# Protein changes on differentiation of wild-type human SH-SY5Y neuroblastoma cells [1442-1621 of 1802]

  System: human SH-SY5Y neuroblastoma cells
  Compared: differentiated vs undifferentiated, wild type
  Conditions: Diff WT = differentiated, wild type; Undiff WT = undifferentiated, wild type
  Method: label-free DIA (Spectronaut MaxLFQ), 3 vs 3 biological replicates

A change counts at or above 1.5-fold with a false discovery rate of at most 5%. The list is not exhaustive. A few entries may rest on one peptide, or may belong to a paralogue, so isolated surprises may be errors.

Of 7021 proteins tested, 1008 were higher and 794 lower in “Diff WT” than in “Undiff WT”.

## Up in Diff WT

| Gene | Accession | Protein | Fold change | Consistent replicates | q |
| --- | --- | --- | --- | --- | --- |
| MAPK8 | P45983 | Mitogen-activated protein kinase 8 | 1.8-fold | 3/3 | 0.002 |
| PHC2 | Q8IXK0 | Polyhomeotic-like protein 2 | 1.8-fold | 3/3 | 0.004 |
| KATNAL1 | Q9BW62 | Katanin p60 ATPase-containing subunit A-like 1 | 1.8-fold | 3/3 | 0.03 |
| ELP5 | Q8TE02 | Elongator complex protein 5 | 1.8-fold | 3/3 | 0.04 |
| TECPR1 | Q7Z6L1 | Tectonin beta-propeller repeat-containing protein 1 | 1.8-fold | 3/3 | 0.04 |
| EXT2 | Q93063 | Exostosin-2 | 1.8-fold | 3/3 | 0.04 |
| CLIP1 | P30622 | CAP-Gly domain-containing linker protein 1 | 1.8-fold | 3/3 | 0.003 |
| AGO3 | Q9H9G7 | Protein argonaute-3 | 1.7-fold | 3/3 | 0.005 |
| EEF1A2 | Q05639 | Elongation factor 1-alpha 2 | 1.7-fold | 3/3 | 0.003 |
| SLC25A22 | Q9H936 | Mitochondrial glutamate carrier 1 | 1.7-fold | 3/3 | 0.003 |
| KIF3B | O15066 | Kinesin-like protein KIF3B | 1.7-fold | 3/3 | 0.006 |
| C5orf24 | Q7Z6I8 | UPF0461 protein C5orf24 | 1.7-fold | 3/3 | 0.02 |
| DPYSL4 | O14531 | Dihydropyrimidinase-related protein 4 | 1.7-fold | 3/3 | 0.0003 |
| DPYSL2 | A0A1C7CYX9 | Isoform of Q16555, Dihydropyrimidinase-related protein 2 | 1.7-fold | 3/3 | 0.0001 |
| SEC22A | Q96IW7 | Vesicle-trafficking protein SEC22a | 1.7-fold | 3/3 | 0.03 |
| MTG1 | Q9BT17 | Mitochondrial ribosome-associated GTPase 1 | 1.7-fold | 3/3 | 0.05 |
| CIC | Q96RK0 | Protein capicua homolog | 1.7-fold | 3/3 | 0.02 |
| FBLN1 | P23142 | Fibulin-1 | 1.7-fold | 3/3 | 0.04 |
| DGLUCY | Q7Z3D6 | D-glutamate cyclase, mitochondrial | 1.7-fold | 3/3 | 0.01 |
| SBF2 | Q86WG5 | Myotubularin-related protein 13 | 1.7-fold | 3/3 | 0.003 |
| PCDHB3 | Q9Y5E6 | Protocadherin beta-3 | 1.7-fold | 3/3 | 0.03 |
| VPS26C | O14972 | Vacuolar protein sorting-associated protein 26C | 1.7-fold | 3/3 | 0.004 |
| POLB | P06746 | DNA polymerase beta | 1.7-fold | 3/3 | 0.002 |
| CDKN2AIPNL | Q96HQ2 | CDKN2AIP N-terminal-like protein | 1.7-fold | 3/3 | 0.01 |
| SUPT7L | O94864 | STAGA complex 65 subunit gamma | 1.7-fold | 3/3 | 0.02 |
| BBS2 | Q9BXC9 | BBSome complex member BBS2 | 1.7-fold | 3/3 | 0.04 |
| ZNF512 | Q96ME7 | Zinc finger protein 512 | 1.7-fold | 3/3 | 0.002 |
| RXRB | P28702 | Retinoic acid receptor RXR-beta | 1.7-fold | 3/3 | 0.009 |
| CD276 | Q5ZPR3 | CD276 antigen | 1.7-fold | 3/3 | 0.02 |
| NPY | P01303 | Pro-neuropeptide Y | 1.7-fold | 3/3 | 0.001 |
| MAPRE2 | Q15555 | Microtubule-associated protein RP/EB family member 2 | 1.7-fold | 3/3 | 0.02 |
| HMGN3 | A0A087WZE9 | Isoform of Q15651, High mobility group nucleosome-binding domain-containing protein 3 | 1.7-fold | 3/3 | 0.02 |
| ACBD7 | Q8N6N7 | Acyl-CoA-binding domain-containing protein 7 | 1.7-fold | 3/3 | 0.01 |
| MTCL2 | O94964 | Microtubule cross-linking factor 2 | 1.7-fold | 3/3 | 0.0001 |
| FYN | P06241 | Tyrosine-protein kinase Fyn | 1.7-fold | 3/3 | 0.03 |
| TMEM106B | Q9NUM4 | Transmembrane protein 106B | 1.7-fold | 3/3 | 0.009 |
| SBF1 | O95248 | Myotubularin-related protein 5 | 1.7-fold | 3/3 | 0.005 |
| IDH1 | O75874 | Isocitrate dehydrogenase [NADP] cytoplasmic | 1.7-fold | 3/3 | 0.0001 |
| VPS37C | A5D8V6 | Vacuolar protein sorting-associated protein 37C | 1.7-fold | 3/3 | 0.04 |
| SESTD1 | Q86VW0 | SEC14 domain and spectrin repeat-containing protein 1 | 1.7-fold | 3/3 | 0.006 |
| CNP | P09543 | 2',3'-cyclic-nucleotide 3'-phosphodiesterase | 1.7-fold | 3/3 | 0.0002 |
| ARHGAP12 | Q8IWW6 | Rho GTPase-activating protein 12 | 1.7-fold | 3/3 | 0.03 |
| CZIB | Q9NWV4 | CXXC motif containing zinc binding protein | 1.7-fold | 3/3 | 0.001 |
| CHST14 | Q8NCH0 | Carbohydrate sulfotransferase 14 | 1.7-fold | 3/3 | 0.007 |
| SMS | P52788 | Spermine synthase | 1.7-fold | 3/3 | 0.002 |
| VPS33A | Q96AX1 | Vacuolar protein sorting-associated protein 33A | 1.7-fold | 3/3 | 0.0006 |
| SUMF2 | Q8NBJ7 | Inactive C-alpha-formylglycine-generating enzyme 2 | 1.7-fold | 3/3 | 0.001 |
| CBX1 | P83916 | Chromobox protein homolog 1 | 1.7-fold | 3/3 | 0.006 |
| CCS | O14618 | Copper chaperone for superoxide dismutase | 1.7-fold | 3/3 | 0.0007 |
| MEIS2 | O14770 | Homeobox protein Meis2 | 1.7-fold | 3/3 | 0.03 |
| MROH1 | Q8NDA8 | Maestro heat-like repeat-containing protein family member 1 | 1.7-fold | 3/3 | 0.005 |
| ATP6V0C | H3BNI4 | Isoform of P27449, V-type proton ATPase proteolipid subunit | 1.7-fold | 3/3 | 0.02 |
| UBR3 | Q6ZT12 | E3 ubiquitin-protein ligase UBR3 | 1.7-fold | 3/3 | 0.04 |
| MAB21L1 | Q13394 | Putative nucleotidyltransferase MAB21L1 | 1.7-fold | 3/3 | 0.01 |
| CCDC174 | Q6PII3 | Coiled-coil domain-containing protein 174 | 1.7-fold | 3/3 | 0.04 |
| MACROH2A2 | Q9P0M6 | Core histone macro-H2A.2 | 1.7-fold | 3/3 | 0.0007 |
| ZNF532 | Q9HCE3 | Zinc finger protein 532 | 1.7-fold | 3/3 | 0.03 |
| BSDC1 | Q9NW68 | BSD domain-containing protein 1 | 1.7-fold | 3/3 | 0.005 |
| VAT1 | Q99536 | Synaptic vesicle membrane protein VAT-1 homolog | 1.7-fold | 3/3 | 0.0006 |
| KHNYN | O15037 | Protein KHNYN | 1.7-fold | 3/3 | 0.04 |
| MACROH2A1 | O75367 | Core histone macro-H2A.1 | 1.7-fold | 3/3 | 0.0009 |
| LYPLAL1 | Q5VWZ2 | Lysophospholipase-like protein 1 | 1.7-fold | 3/3 | 0.002 |
| CPT1A | P50416 | Carnitine O-palmitoyltransferase 1, liver isoform | 1.7-fold | 3/3 | 0.0005 |
| RGL2 | O15211 | Ral guanine nucleotide dissociation stimulator-like 2 | 1.7-fold | 3/3 | 0.006 |
| INTS8 | Q75QN2 | Integrator complex subunit 8 | 1.7-fold | 3/3 | 0.03 |
| CEP170 | Q5SW79 | Centrosomal protein of 170 kDa | 1.7-fold | 3/3 | 0.0001 |
| GGH | Q92820 | Gamma-glutamyl hydrolase | 1.7-fold | 3/3 | 0.0008 |
| AP2M1 | Q96CW1 | AP-2 complex subunit mu | 1.7-fold | 3/3 | 0.001 |
| ETHE1 | O95571 | Persulfide dioxygenase ETHE1, mitochondrial | 1.7-fold | 3/3 | 0.004 |
| SELENOS | Q9BQE4 | Selenoprotein S | 1.7-fold | 3/3 | 0.005 |
| EPB41L1 | Q9H4G0 | Band 4.1-like protein 1 | 1.7-fold | 3/3 | 0.008 |
| PTPN9 | P43378 | Tyrosine-protein phosphatase non-receptor type 9 | 1.7-fold | 3/3 | 0.002 |
| RHOA | P61586 | Transforming protein RhoA | 1.7-fold | 3/3 | 0.004 |
| SAMD4B | Q5PRF9 | Protein Smaug homolog 2 | 1.7-fold | 3/3 | 0.02 |
| OSCP1 | Q8WVF1 | Protein OSCP1 | 1.7-fold | 3/3 | 0.02 |
| MED22 | Q15528 | Mediator of RNA polymerase II transcription subunit 22 | 1.7-fold | 3/3 | 0.004 |
| PDPK1 | O15530 | 3-phosphoinositide-dependent protein kinase 1 | 1.7-fold | 3/3 | 0.008 |
| TPP1 | O14773 | Tripeptidyl-peptidase 1 | 1.7-fold | 3/3 | 0.0005 |
| H2AX | P16104 | Histone H2AX | 1.7-fold | 3/3 | 0.01 |
| VPS8 | Q8N3P4 | Vacuolar protein sorting-associated protein 8 homolog | 1.7-fold | 3/3 | 0.004 |
| GDI1 | P31150 | Rab GDP dissociation inhibitor alpha | 1.7-fold | 3/3 | 0.001 |
| CAMSAP1 | Q5T5Y3 | Calmodulin-regulated spectrin-associated protein 1 | 1.7-fold | 3/3 | 0.002 |
| USP22 | Q9UPT9 | Ubiquitin carboxyl-terminal hydrolase 22 | 1.7-fold | 3/3 | 0.04 |
| CDC42BPB | Q9Y5S2 | Serine/threonine-protein kinase MRCK beta | 1.7-fold | 3/3 | 0.001 |
| UBAP1 | Q9NZ09 | Ubiquitin-associated protein 1 | 1.7-fold | 3/3 | 0.04 |
| FOXO3 | O43524 | Forkhead box protein O3 | 1.7-fold | 3/3 | 0.03 |
| NAB2 | Q15742 | NGFI-A-binding protein 2 | 1.7-fold | 3/3 | 0.009 |
| NCS1 | P62166 | Neuronal calcium sensor 1 | 1.7-fold | 3/3 | 0.0005 |
| C11orf68 | Q9H3H3 | UPF0696 protein C11orf68 | 1.7-fold | 3/3 | 0.02 |
| PARD3 | Q8TEW0 | Partitioning defective 3 homolog | 1.7-fold | 3/3 | 0.02 |

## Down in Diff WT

| Gene | Accession | Name | Fold change | Consistent replicates | q |
| --- | --- | --- | --- | --- | --- |
| NARS1 | O43776 | Asparagine--tRNA ligase, cytoplasmic | 1.6-fold | 3/3 | 0.0004 |
| LTV1 | Q96GA3 | Protein LTV1 homolog | 1.6-fold | 3/3 | 0.005 |
| UACA | Q9BZF9 | Uveal autoantigen with coiled-coil domains and ankyrin repeats | 1.6-fold | 3/3 | 0.04 |
| MIER1 | Q8N108 | Mesoderm induction early response protein 1 | 1.6-fold | 3/3 | 0.05 |
| GARS1 | P41250 | Glycine--tRNA ligase | 1.6-fold | 3/3 | 0.0003 |
| HNRNPF | P52597 | Heterogeneous nuclear ribonucleoprotein F | 1.6-fold | 3/3 | 0.0003 |
| TAGLN2 | P37802 | Transgelin-2 | 1.6-fold | 3/3 | 0.002 |
| NDUFAF2 | Q8N183 | NADH dehydrogenase [ubiquinone] 1 alpha subcomplex assembly factor 2 | 1.6-fold | 3/3 | 0.01 |
| RSU1 | Q15404 | Ras suppressor protein 1 | 1.6-fold | 3/3 | 0.006 |
| PSMG3 | Q9BT73 | Proteasome assembly chaperone 3 | 1.6-fold | 3/3 | 0.008 |
| ACBD5 | Q5T8D3 | Acyl-CoA-binding domain-containing protein 5 | 1.6-fold | 3/3 | 0.01 |
| GIGYF2 | Q6Y7W6 | GRB10-interacting GYF protein 2 | 1.6-fold | 3/3 | 0.003 |
| GATAD2B | Q8WXI9 | Transcriptional repressor p66-beta | 1.6-fold | 3/3 | 0.001 |
| NT5DC1 | Q5TFE4 | 5'-nucleotidase domain-containing protein 1 | 1.6-fold | 3/3 | 0.002 |
| PHOX2A | O14813 | Paired mesoderm homeobox protein 2A | 1.6-fold | 3/3 | 0.0002 |
| SNX5 | Q9Y5X3 | Sorting nexin-5 | 1.6-fold | 3/3 | 0.0006 |
| TPX2 | Q9ULW0 | Targeting protein for Xklp2 | 1.6-fold | 3/3 | 0.003 |
| NAA15 | Q9BXJ9 | N-alpha-acetyltransferase 15, NatA auxiliary subunit | 1.6-fold | 3/3 | 0.0006 |
| NOA1 | Q8NC60 | Nitric oxide-associated protein 1 | 1.6-fold | 3/3 | 0.007 |
| TRMT10C | Q7L0Y3 | tRNA methyltransferase 10 homolog C | 1.6-fold | 3/3 | 0.0005 |
| TASOR2 | Q5VWN6 | Protein TASOR 2 | 1.6-fold | 3/3 | 0.03 |
| PPP3CA | Q08209 | Protein phosphatase 3 catalytic subunit alpha | 1.6-fold | 3/3 | 0.001 |
| DDX18 | Q9NVP1 | ATP-dependent RNA helicase DDX18 | 1.6-fold | 3/3 | 0.0007 |
| STAG2 | Q8N3U4 | Cohesin subunit SA-2 | 1.6-fold | 3/3 | 0.002 |
| MYL6B | P14649 | Myosin light chain 6B | 1.6-fold | 3/3 | 0.0009 |
| PMS1 | P54277 | PMS1 protein homolog 1 | 1.6-fold | 3/3 | 0.02 |
| RIOK2 | Q9BVS4 | Serine/threonine-protein kinase RIO2 | 1.6-fold | 3/3 | 0.03 |
| CCT3 | P49368 | T-complex protein 1 subunit gamma | 1.6-fold | 3/3 | 0.0001 |
| RPS14 | P62263 | Small ribosomal subunit protein uS11 | 1.6-fold | 3/3 | 0.002 |
| TRAP1 | Q12931 | Heat shock protein 75 kDa, mitochondrial | 1.5-fold | 3/3 | 0.0005 |
| PNPT1 | Q8TCS8 | Polyribonucleotide nucleotidyltransferase 1, mitochondrial | 1.5-fold | 3/3 | 0.0006 |
| METAP1 | P53582 | Methionine aminopeptidase 1 | 1.5-fold | 3/3 | 0.003 |
| NUMB | P49757 | Protein numb homolog | 1.5-fold | 3/3 | 0.005 |
| HSD17B4 | P51659 | Peroxisomal multifunctional enzyme type 2 | 1.5-fold | 3/3 | 0.0007 |
| KRR1 | Q13601 | KRR1 small subunit processome component homolog | 1.5-fold | 3/3 | 0.003 |
| DDX19A | Q9NUU7 | ATP-dependent RNA helicase DDX19A | 1.5-fold | 3/3 | 0.02 |
| TBC1D15 | Q8TC07 | TBC1 domain family member 15 | 1.5-fold | 3/3 | 0.04 |
| LSG1 | Q9H089 | Large subunit GTPase 1 homolog | 1.5-fold | 3/3 | 0.01 |
| FERMT2 | Q96AC1 | Fermitin family homolog 2 | 1.5-fold | 3/3 | 0.003 |
| SCP2 | P22307 | Sterol carrier protein 2 | 1.5-fold | 3/3 | 0.0004 |
| POLR2G | P62487 | DNA-directed RNA polymerase II subunit RPB7 | 1.5-fold | 3/3 | 0.005 |
| HYPK | Q9NX55 | Huntingtin-interacting protein K | 1.5-fold | 3/3 | 0.002 |
| PIK3C2A | O00443 | Phosphatidylinositol 4-phosphate 3-kinase C2 domain-containing subunit alpha | 1.5-fold | 3/3 | 0.02 |
| GTF2H2/GTF2H2C | Q13888 | General transcription factor IIH subunit 2 | 1.5-fold | 3/3 | 0.01 |
| EIF3H | O15372 | Eukaryotic translation initiation factor 3 subunit H | 1.5-fold | 3/3 | 0.003 |
| CPPED1 | Q9BRF8 | Serine/threonine-protein phosphatase CPPED1 | 1.5-fold | 3/3 | 0.005 |
| MORF4L1 | Q9UBU8 | Mortality factor 4-like protein 1 | 1.5-fold | 3/3 | 0.005 |
| KIF15 | Q9NS87 | Kinesin-like protein KIF15 | 1.5-fold | 3/3 | 0.003 |
| CCT6A | P40227 | T-complex protein 1 subunit zeta | 1.5-fold | 3/3 | 0.0005 |
| CHAF1B | Q13112 | Chromatin assembly factor 1 subunit B | 1.5-fold | 3/3 | 0.009 |
| EEF1E1 | O43324 | Eukaryotic translation elongation factor 1 epsilon-1 | 1.5-fold | 3/3 | 0.0009 |
| BCCIP | Q9P287 | BRCA2 and CDKN1A-interacting protein | 1.5-fold | 3/3 | 0.0005 |
| RAP1A | P62834 | Ras-related protein Rap-1A | 1.5-fold | 3/3 | 0.04 |
| TPD52L2 | O43399 | Tumor protein D54 | 1.5-fold | 3/3 | 0.002 |
| CALD1 | Q05682 | Caldesmon | 1.5-fold | 3/3 | 0.0004 |
| TRMT2A | Q8IZ69 | tRNA (uracil-5-)-methyltransferase homolog A | 1.5-fold | 3/3 | 0.01 |
| TPST1 | O60507 | Protein-tyrosine sulfotransferase 1 | 1.5-fold | 3/3 | 0.03 |
| CCT4 | P50991 | T-complex protein 1 subunit delta | 1.5-fold | 3/3 | 0.001 |
| PCM1 | A0A5H1ZRS1 | Isoform of Q15154, Pericentriolar material 1 protein | 1.5-fold | 3/3 | 0.002 |
| NAA40 | Q86UY6 | N-alpha-acetyltransferase 40 | 1.5-fold | 3/3 | 0.02 |
| SERBP1 | Q8NC51 | SERPINE1 mRNA-binding protein 1 | 1.5-fold | 3/3 | 0.0004 |
| HSP90AA1 | P07900 | Heat shock protein HSP 90-alpha | 1.5-fold | 3/3 | 0.0003 |
| MTPAP | Q9NVV4 | Poly(A) RNA polymerase, mitochondrial | 1.5-fold | 3/3 | 0.03 |
| IFT25 | Q9Y547 | Intraflagellar transport protein 25 homolog | 1.5-fold | 3/3 | 0.008 |
| PLOD3 | O60568 | Multifunctional procollagen lysine hydroxylase and glycosyltransferase LH3 | 1.5-fold | 3/3 | 0.0006 |
| FAM133B | Q5BKY9 | Protein FAM133B | 1.5-fold | 3/3 | 0.04 |
| FTSJ3 | Q8IY81 | pre-rRNA 2'-O-ribose RNA methyltransferase FTSJ3 | 1.5-fold | 3/3 | 0.001 |
| DIS3 | Q9Y2L1 | Exosome complex exonuclease RRP44 | 1.5-fold | 3/3 | 0.0004 |
| RPLP0 | P05388 | Large ribosomal subunit protein uL10 | 1.5-fold | 3/3 | 0.002 |
| UBE2C | O00762 | Ubiquitin-conjugating enzyme E2 C | 1.5-fold | 3/3 | 0.002 |
| MPHOSPH10 | O00566 | U3 small nucleolar ribonucleoprotein protein MPP10 | 1.5-fold | 3/3 | 0.01 |
| RPS19BP1 | Q86WX3 | Active regulator of SIRT1 | 1.5-fold | 3/3 | 0.04 |
| SKP2 | Q13309 | S-phase kinase-associated protein 2 | 1.5-fold | 3/3 | 0.02 |
| TSFM | P43897 | Elongation factor Ts, mitochondrial | 1.5-fold | 3/3 | 0.003 |
| DLGAP5 | Q15398 | Disks large-associated protein 5 | 1.5-fold | 3/3 | 0.008 |
| NME1 | P15531 | Nucleoside diphosphate kinase A | 1.5-fold | 3/3 | 0.001 |
| BRIX1 | Q8TDN6 | Ribosome biogenesis protein BRX1 homolog | 1.5-fold | 3/3 | 0.004 |
| RRM2 | P31350 | Ribonucleoside-diphosphate reductase subunit M2 | 1.5-fold | 3/3 | 0.003 |
| CWC27 | Q6UX04 | Spliceosome-associated protein CWC27 homolog | 1.5-fold | 3/3 | 0.03 |
| EIF2B5 | Q13144 | Translation initiation factor eIF2B subunit epsilon | 1.5-fold | 3/3 | 0.002 |
| CSRP1 | P21291 | Cysteine and glycine-rich protein 1 | 1.5-fold | 3/3 | 0.004 |
| METTL1 | Q9UBP6 | tRNA (guanine-N(7)-)-methyltransferase | 1.5-fold | 3/3 | 0.04 |
| SFT2D2 | O95562 | Vesicle transport protein SFT2B | 1.5-fold | 3/3 | 0.04 |
| ABHD11 | Q8NFV4 | sn-1-specific diacylglycerol lipase ABHD11 | 1.5-fold | 3/3 | 0.009 |
| EIF2S1 | P05198 | Eukaryotic translation initiation factor 2 subunit 1 | 1.5-fold | 3/3 | 0.0005 |
| ALDOA | P04075 | Fructose-bisphosphate aldolase A | 1.5-fold | 3/3 | 0.0003 |
| TXLNG | Q9NUQ3 | Gamma-taxilin | 1.5-fold | 3/3 | 0.006 |
| HAT1 | O14929 | Histone acetyltransferase type B catalytic subunit | 1.5-fold | 3/3 | 0.02 |
| TMEM263 | Q8WUH6 | Transmembrane protein 263 | 1.5-fold | 3/3 | 0.02 |
| RCL1 | Q9Y2P8 | RNA 3'-terminal phosphate cyclase-like protein | 1.5-fold | 3/3 | 0.004 |